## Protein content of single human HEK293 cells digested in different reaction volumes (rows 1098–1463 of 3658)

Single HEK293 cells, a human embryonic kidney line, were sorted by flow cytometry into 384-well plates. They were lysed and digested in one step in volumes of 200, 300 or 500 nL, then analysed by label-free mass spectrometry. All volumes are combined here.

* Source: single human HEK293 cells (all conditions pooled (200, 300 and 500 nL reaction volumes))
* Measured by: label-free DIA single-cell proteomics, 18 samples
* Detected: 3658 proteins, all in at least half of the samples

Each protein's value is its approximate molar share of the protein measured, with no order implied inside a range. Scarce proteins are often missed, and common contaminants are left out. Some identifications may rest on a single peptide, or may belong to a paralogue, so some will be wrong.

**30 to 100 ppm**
AAMDC (Mth938 domain-containing protein); AASDHPPT (L-aminoadipate-semialdehyde dehydrogenase-phosphopantetheinyl transferase); ABI1 (Abl interactor 1); ACAD9 (Complex I assembly factor ACAD9, mitochondrial); ACADM (Medium-chain specific acyl-CoA dehydrogenase, mitochondrial); ACOT1 (Acyl-coenzyme A thioesterase 1); ACSL3 (Fatty acid CoA ligase Acsl3); ACTR3 (Actin-related protein 3); AK3 (GTP:AMP phosphotransferase AK3, mitochondrial); AK6 (Adenylate kinase isoenzyme 6); AP1M1 (AP-1 complex subunit mu-1); AP2B1 (AP-2 complex subunit beta); AP3D1 (AP-3 complex subunit delta-1); APEH (Acylamino-acid-releasing enzyme); ARFIP1 (Arfaptin-1); ARL2BP (ADP-ribosylation factor-like protein 2-binding protein); ARL6IP4 (ADP-ribosylation factor-like protein 6-interacting protein 4).
ARPC5L (Actin-related protein 2/3 complex subunit 5-like protein); ASF1B (Histone chaperone ASF1B); ATF1 (Cyclic AMP-dependent transcription factor ATF-1); ATL3 (Atlastin-3); ATP5MF (ATP synthase F(0) complex subunit f, mitochondrial); ATP6V1G1 (V-type proton ATPase subunit G 1); BCCIP (BRCA2 and CDKN1A-interacting protein); BDH2 (Dehydrogenase/reductase SDR family member 6); BPIFA1 (BPI fold-containing family A member 1); BPNT2 (Golgi-resident adenosine 3',5'-bisphosphate 3'-phosphatase); BRK1 (Protein BRICK1); BZW2 (eIF5-mimic protein 1); CALD1 (Caldesmon); CARS1 (Cysteine--tRNA ligase, cytoplasmic); CBFB (Core-binding factor subunit beta); CBS (Cystathionine beta-synthase); CBX5 (Chromobox protein homolog 5).
CCAR2 (Cell cycle and apoptosis regulator protein 2); CCDC59 (Thyroid transcription factor 1-associated protein 26); CD47 (Leukocyte surface antigen CD47); CD59 (CD59 glycoprotein); CDC5L (Cell division cycle 5-like protein); CDIPT (CDP-diacylglycerol--inositol 3-phosphatidyltransferase); CHMP2B (Charged multivesicular body protein 2b); CHORDC1 (Cysteine and histidine-rich domain-containing protein 1); CHP1 (Calcineurin B homologous protein 1); CISD2 (CDGSH iron-sulfur domain-containing protein 2); CLPX (ATP-dependent clpX-like chaperone, mitochondrial); CMC2 (COX assembly mitochondrial protein 2 homolog); CNDP2 (Cytosolic non-specific dipeptidase); CNP (2',3'-cyclic-nucleotide 3'-phosphodiesterase); COLGALT1 (Procollagen galactosyltransferase 1); COPB1 (Coatomer subunit beta); COPS3 (COP9 signalosome complex subunit 3).
COPS5 (COP9 signalosome complex subunit 5); COPS6 (COP9 signalosome complex subunit 6); COX5A (Cytochrome c oxidase subunit 5A, mitochondrial); CPOX (Oxygen-dependent coproporphyrinogen-III oxidase, mitochondrial); CRKL (Crk-like protein); CSK (Tyrosine-protein kinase CSK); CSNK2A2 (Casein kinase II subunit alpha'); CTBP1 (C-terminal-binding protein 1); CTH (Cystathionine gamma-lyase); CUEDC2 (CUE domain-containing protein 2); CUSTOS (Protein CUSTOS); CUTA (Protein CutA); CWC15 (Spliceosome-associated protein CWC15 homolog); CYSTM1 (Cysteine-rich and transmembrane domain-containing protein 1); DARS2 (Aspartate--tRNA ligase, mitochondrial); DCAF13 (DDB1- and CUL4-associated factor 13); DCAKD (Dephospho-CoA kinase domain-containing protein).
DCK (Deoxycytidine kinase); DDAH1 (N(G),N(G)-dimethylarginine dimethylaminohydrolase 1); DDI2 (Protein DDI1 homolog 2); DDX10 (Probable ATP-dependent RNA helicase DDX10); DDX19A (ATP-dependent RNA helicase DDX19A); DDX23 (Probable ATP-dependent RNA helicase DDX23); DIABLO (Diablo IAP-binding mitochondrial protein); DIMT1 (Dimethyladenosine transferase); DLAT (Dihydrolipoyllysine-residue acetyltransferase component of pyruvate dehydrogenase complex, mitochondrial); DNAJC3 (DnaJ homolog subfamily C member 3); DNM2 (Dynamin-2); DRG2 (Developmentally-regulated GTP-binding protein 2); DYNC1I2 (Cytoplasmic dynein 1 intermediate chain 2); EARS2 (Nondiscriminating glutamyl-tRNA synthetase EARS2, mitochondrial); ECHS1 (Enoyl-CoA hydratase, mitochondrial); EDC4 (Enhancer of mRNA-decapping protein 4); EEF1A2 (Elongation factor 1-alpha 2).
EFHD2 (EF-hand domain-containing protein D2); EIF2AK2 (Interferon-induced, double-stranded RNA-activated protein kinase); EIF2B1 (Translation initiation factor eIF2B subunit alpha); EIF4E (Eukaryotic translation initiation factor 4E); EIF4G2 (Eukaryotic translation initiation factor 4 gamma 2); EIF5B (Eukaryotic translation initiation factor 5B); EMC7 (Endoplasmic reticulum membrane protein complex subunit 7); EMC8 (ER membrane protein complex subunit 8); ENTPD8 (Ectonucleoside triphosphate diphosphohydrolase 8); ERGIC1 (Endoplasmic reticulum-Golgi intermediate compartment protein 1); ERI3 (ERI1 exoribonuclease 3); ERLIN1 (Erlin-1); ERO1A (ERO1-like protein alpha); EXOSC1 (Exosome complex component CSL4); EXOSC5 (Exosome complex component RRP46); EXOSC9 (Exosome complex component RRP45); FAF2 (FAS-associated factor 2).
FAHD1 (Oxaloacetate tautomerase FAHD1, mitochondrial); FAM3C (Protein FAM3C); FARSA (Phenylalanine--tRNA ligase alpha subunit); FHL1 (Four and a half LIM domains protein 1); FIP1L1 (Pre-mRNA 3'-end-processing factor FIP1); FKBP5 (Peptidyl-prolyl cis-trans isomerase FKBP5); FLNB (Filamin-B); FLYWCH2 (FLYWCH family member 2); FMC1 (Protein FMC1 homolog); FSAF1 (40S small subunit processome assembly factor 1); FTSJ3 (pre-rRNA 2'-O-ribose RNA methyltransferase FTSJ3); FXR1 (RNA-binding protein FXR1); GALK1 (Galactokinase); GALNT2 (Polypeptide N-acetylgalactosaminyltransferase 2); GDI1 (Rab GDP dissociation inhibitor alpha); GFPT1 (Glutamine--fructose-6-phosphate aminotransferase [isomerizing] 1); GHITM (Growth hormone-inducible transmembrane protein).
GIGYF2 (GRB10-interacting GYF protein 2); GINS1 (DNA replication complex GINS protein PSF1); GLS (Glutaminase kidney isoform, mitochondrial); GMNN (Geminin); GNA11 (Guanine nucleotide-binding protein subunit alpha-11); GPATCH4 (G patch domain-containing protein 4); GPKOW (G-patch domain and KOW motifs-containing protein); GRB2 (Growth factor receptor-bound protein 2); GRWD1 (Glutamate-rich WD repeat-containing protein 1); GSK3A (Glycogen synthase kinase-3 alpha); GSTM2 (Glutathione S-transferase Mu 2); GYG1 (Glycogenin-1); H1-0 (Histone H1.0); HDGFL3 (Hepatoma-derived growth factor-related protein 3); HELLS (Lymphoid-specific helicase); HEXA (Beta-hexosaminidase subunit alpha); HM13 (Signal peptide peptidase).
HMGN5 (High mobility group nucleosome-binding domain-containing protein 5); HNRNPUL2 (Heterogeneous nuclear ribonucleoprotein U-like protein 2); HOXB9 (Homeobox protein Hox-B9); HSD17B12 (Very-long-chain 3-oxoacyl-CoA reductase); HSPBP1 (Hsp70-binding protein 1); IDH1 (Isocitrate dehydrogenase [NADP] cytoplasmic); IFT25 (Intraflagellar transport protein 25 homolog); IFT27 (Intraflagellar transport protein 27 homolog); IGF2BP2 (Insulin-like growth factor 2 mRNA-binding protein 2); IPO9 (Importin-9); IST1 (IST1 homolog); KDSR (3-ketodihydrosphingosine reductase); KPNA1 (Importin subunit alpha-5); KRT7 (Keratin, type II cytoskeletal 7); LACTB2 (Endoribonuclease LACTB2); LAMTOR2 (Ragulator complex protein LAMTOR2); LARP1 (La-related protein 1).
LARP4 (La-related protein 4); LIG3 (DNA ligase 3); LONP1 (Lon protease homolog, mitochondrial); LRRC47 (Leucine-rich repeat-containing protein 47); LSM4 (U6 snRNA-associated Sm-like protein LSm4); LYAR (Cell growth-regulating nucleolar protein); LZIC (Protein LZIC); MAPRE2 (Microtubule-associated protein RP/EB family member 2); MCRIP1 (Mapk-regulated corepressor-interacting protein 1); MDC1 (Mediator of DNA damage checkpoint protein 1); METTL1 (tRNA (guanine-N(7)-)-methyltransferase); MIEF1 (Mitochondrial ribosome and complex I assembly factor AltMIEF1); MIEN1 (Migration and invasion enhancer 1); MMUT (Methylmalonyl-CoA mutase, mitochondrial); MORF4L1 (Mortality factor 4-like protein 1); MPG (DNA-3-methyladenine glycosylase); MPI (Mannose-6-phosphate isomerase).
MPP1 (55 kDa erythrocyte membrane protein); MRPL13 (Large ribosomal subunit protein uL13m); MRPL15 (Large ribosomal subunit protein uL15m); MRPL24 (Large ribosomal subunit protein uL24m); MRPL33 (Large ribosomal subunit protein bL33m); MRPL37 (Large ribosomal subunit protein mL37); MRPL39 (Large ribosomal subunit protein mL39); MRPL4 (Large ribosomal subunit protein uL4m); MRPL43 (Large ribosomal subunit protein mL43); MRPL45 (Large ribosomal subunit protein mL45); MRPL49 (Large ribosomal subunit protein mL49); MRPL54 (Large ribosomal subunit protein mL54); MRPL55 (Large ribosomal subunit protein mL55); MRPS14 (Small ribosomal subunit protein uS14m); MRPS25 (Small ribosomal subunit protein mS25); MT-CO3 (Cytochrome c oxidase subunit 3); MT-ND4 (NADH-ubiquinone oxidoreductase chain 4).
MTAP (S-methyl-5'-thioadenosine phosphorylase); MTHFD1L (Monofunctional C1-tetrahydrofolate synthase, mitochondrial); NANS (N-acetylneuraminate-9-phosphate synthase); NAT14 (Probable N-acetyltransferase 14); NCAPH (Condensin complex subunit 2); NCBP2 (Nuclear cap-binding protein subunit 2); NCLN (BOS complex subunit NCLN); NDRG1 (Protein NDRG1); NDUFA10 (NADH dehydrogenase [ubiquinone] 1 alpha subcomplex subunit 10, mitochondrial); NDUFA6 (NADH dehydrogenase [ubiquinone] 1 alpha subcomplex subunit 6); NDUFB8 (NADH dehydrogenase [ubiquinone] 1 beta subcomplex subunit 8, mitochondrial); NDUFS1 (NADH-ubiquinone oxidoreductase 75 kDa subunit, mitochondrial); NDUFS3 (NADH dehydrogenase [ubiquinone] iron-sulfur protein 3, mitochondrial); NDUFS7 (NADH dehydrogenase [ubiquinone] iron-sulfur protein 7, mitochondrial); NDUFV1 (NADH dehydrogenase [ubiquinone] flavoprotein 1, mitochondrial); NFYA (Nuclear transcription factor Y subunit alpha); NHERF1 (Na(+)/H(+) exchange regulatory cofactor NHE-RF1).
NIP7 (60S ribosome subunit biogenesis protein NIP7 homolog); NIT2 (Omega-amidase NIT2); NKRF (NF-kappa-B-repressing factor); NLE1 (Notchless protein homolog 1); NLN (Neurolysin, mitochondrial); NNT (NAD(P) transhydrogenase, mitochondrial); NOC2L (Nucleolar complex protein 2 homolog); NUDCD2 (NudC domain-containing protein 2); NUDT1 (Oxidized purine nucleoside triphosphate hydrolase); NUDT2 (Bis(5'-nucleosyl)-tetraphosphatase [asymmetrical]); NUP50 (Nuclear pore complex protein Nup50); NUP54 (Nucleoporin p54); OXA1L (Mitochondrial inner membrane protein OXA1L); PAK1 (Serine/threonine-protein kinase PAK 1); PAPSS2 (Bifunctional 3'-phosphoadenosine 5'-phosphosulfate synthase 2); PDE12 (2',5'-phosphodiesterase 12); PDK3 ([Pyruvate dehydrogenase (acetyl-transferring)] kinase isozyme 3, mitochondrial).
PGP (Glycerol-3-phosphate phosphatase); PLD3 (5'-3' exonuclease PLD3); PMM2 (Phosphomannomutase 2); POLR1E (DNA-directed RNA polymerase I subunit RPA49); POLR2D (DNA-directed RNA polymerase II subunit RPB4); POLR2G (DNA-directed RNA polymerase II subunit RPB7); PPAN (Suppressor of SWI4 1 homolog); PPCS (Phosphopantothenate--cysteine ligase); PPIE (Peptidyl-prolyl cis-trans isomerase E); PPIL4 (Peptidyl-prolyl cis-trans isomerase-like 4); PPP1CB (Serine/threonine-protein phosphatase PP1-beta catalytic subunit); PPP2R1A (Serine/threonine-protein phosphatase 2A 65 kDa regulatory subunit A alpha isoform); PPP3CA (Protein phosphatase 3 catalytic subunit alpha); PPP3R1 (Calcineurin subunit B type 1); PPP5C (Serine/threonine-protein phosphatase 5); PRKAG1 (5'-AMP-activated protein kinase subunit gamma-1); PRPF31 (U4/U6 small nuclear ribonucleoprotein Prp31).
PRPF38B (Pre-mRNA-splicing factor 38B); PRPF6 (Pre-mRNA-processing factor 6); PRPSAP2 (Phosphoribosyl pyrophosphate synthase-associated protein 2); PSIP1 (PC4 and SFRS1-interacting protein); PSMB3 (Proteasome subunit beta type-3); PSMB5 (Proteasome subunit beta type-5); PSMD12 (26S proteasome non-ATPase regulatory subunit 12); PSMD9 (26S proteasome non-ATPase regulatory subunit 9); PSME2 (Proteasome activator complex subunit 2); PSPC1 (Paraspeckle component 1); PTPN1 (Tyrosine-protein phosphatase non-receptor type 1); PTRH2 (Peptidyl-tRNA hydrolase 2, mitochondrial); PUM1 (Pumilio homolog 1); PYM1 (Partner of Y14 and mago); QDPR (Dihydropteridine reductase); RAB24 (Ras-related protein Rab-24); RAB5B (Ras-related protein Rab-5B).
RABGGTA (Geranylgeranyl transferase type-2 subunit alpha); RABGGTB (Geranylgeranyl transferase type-2 subunit beta); RABL3 (Rab-like protein 3); RAP1A (Ras-related protein Rap-1A); RAP2B (Ras-related protein Rap-2b); RBBP5 (Retinoblastoma-binding protein 5); RBMX2 (RNA-binding motif protein, X-linked 2); RCN2 (Reticulocalbin-2); RECQL (ATP-dependent DNA helicase Q1); RFC3 (Replication factor C subunit 3); RNF2 (E3 ubiquitin-protein ligase RING2); RPE (Ribulose-phosphate 3-epimerase); RPL7L1 (Ribosomal protein uL30-like); RPP25 (Ribonuclease P protein subunit p25); RPRD1B (Regulation of nuclear pre-mRNA domain-containing protein 1B); RPS19BP1 (Active regulator of SIRT1); RRP15 (RRP15-like protein).
RRP9 (U3 small nucleolar RNA-interacting protein 2); RRS1 (Ribosome biogenesis regulatory protein homolog); SACM1L (Phosphatidylinositol-3-phosphatase SAC1); SAFB (Scaffold attachment factor B1); SCD (Stearoyl-CoA desaturase); SCRN1 (Secernin-1); SDF2L1 (Stromal cell-derived factor 2-like protein 1); SDF4 (45 kDa calcium-binding protein); SDHA (Succinate dehydrogenase [ubiquinone] flavoprotein subunit, mitochondrial); SEC13 (Protein SEC13 homolog); SEC23A (Protein transport protein Sec23A); SEH1L (Nucleoporin SEH1); SEPHS1 (Selenide, water dikinase 1); SEPTIN7 (Septin-7); SF3B1 (Splicing factor 3B subunit 1); SGTB (Small glutamine-rich tetratricopeptide repeat-containing protein beta); SH3GL1 (Endophilin-A2).
SH3GLB1 (Endophilin-B1); SLC16A1 (Monocarboxylate transporter 1); SLC25A11 (Mitochondrial 2-oxoglutarate/malate carrier protein); SLC25A24 (Mitochondrial adenyl nucleotide antiporter SLC25A24); SLC25A6 (ADP/ATP translocase 3); SMARCE1 (SWI/SNF-related matrix-associated actin-dependent regulator of chromatin subfamily E member 1); SMS (Spermine synthase); SNAP23 (Synaptosomal-associated protein 23); SNAP29 (Synaptosomal-associated protein 29); SNCA (Alpha-synuclein); SNX27 (Sorting nexin-27); SPART (Spartin); SPC24 (Kinetochore protein Spc24); SPCS3 (Signal peptidase complex subunit 3); SPRYD4 (SPRY domain-containing protein 4); SRP54 (Signal recognition particle subunit SRP54); SRP68 (Signal recognition particle subunit SRP68).
SRP72 (Signal recognition particle subunit SRP72); SRPRB (Signal recognition particle receptor subunit beta); SRRM2 (Serine/arginine repetitive matrix protein 2); STAU1 (Double-stranded RNA-binding protein Staufen homolog 1); STX12 (Syntaxin-12); SURF6 (Surfeit locus protein 6); SYNGR1 (Synaptogyrin-1); SYVN1 (E3 ubiquitin-protein ligase synoviolin); SZRD1 (SUZ RNA-binding domain-containing); TACO1 (Translational activator of cytochrome c oxidase 1); TEX264 (Testis-expressed protein 264); TFAM (Transcription factor A, mitochondrial); THRAP3 (Thyroid hormone receptor-associated protein 3); TIA1 (Cytotoxic granule associated RNA binding protein TIA1); TIMM10 (Mitochondrial import inner membrane translocase subunit Tim10); TIMM23 (Mitochondrial import inner membrane translocase subunit Tim23); TM9SF2 (Transmembrane 9 superfamily member 2).
TM9SF4 (Transmembrane 9 superfamily member 4); TMED2 (Transmembrane emp24 domain-containing protein 2); TMEM11 (Transmembrane protein 11, mitochondrial); TMEM258 (Dolichyl-diphosphooligosaccharide--protein glycosyltransferase subunit TMEM258); TMEM263 (Transmembrane protein 263); TMEM70 (Transmembrane protein 70, mitochondrial); TMSB4X (Thymosin beta-4); TMUB1 (Transmembrane and ubiquitin-like domain-containing protein 1); TOMM20 (Mitochondrial import receptor subunit TOM20 homolog); TOR1AIP1 (Torsin-1A-interacting protein 1); TP53I11 (Tumor protein p53-inducible protein 11); TPD52 (Tumor protein D52); TRIP10 (Cdc42-interacting protein 4); TRIP13 (Pachytene checkpoint protein 2 homolog); TSN (Translin); TSPAN3 (Tetraspanin-3); TSR1 (Pre-rRNA-processing protein TSR1 homolog).
TWF1 (Twinfilin-1); UBQLN1 (Ubiquilin-1); UBXN2B (UBX domain-containing protein 2B); UFD1 (Ubiquitin recognition factor in ER-associated degradation protein 1); UFL1 (E3 UFM1-protein ligase 1); UHRF1 (E3 ubiquitin-protein ligase UHRF1); USO1 (General vesicular transport factor p115); USP10 (Ubiquitin carboxyl-terminal hydrolase 10); UTP11 (Probable U3 small nucleolar RNA-associated protein 11); UTP14A (U3 small nucleolar RNA-associated protein 14 homolog A); VAMP3 (Vesicle-associated membrane protein 3); VAMP7 (Vesicle-associated membrane protein 7); VBP1 (Prefoldin subunit 3); VPS35 (Vacuolar protein sorting-associated protein 35); WARS1 (Tryptophan--tRNA ligase, cytoplasmic); WDR36 (WD repeat-containing protein 36); WDR43 (WD repeat-containing protein 43).
WTAP (Pre-mRNA-splicing regulator WTAP); XPNPEP1 (Xaa-Pro aminopeptidase 1); XPO1 (Exportin-1); YIPF4 (Protein YIPF4); YTHDF2 (YTH domain-containing family protein 2); ZMAT2 (Zinc finger matrin-type protein 2); ZMPSTE24 (CAAX prenyl protease 1 homolog); ZNF593 (Zinc finger protein 593); ZRANB2 (Zinc finger Ran-binding domain-containing protein 2).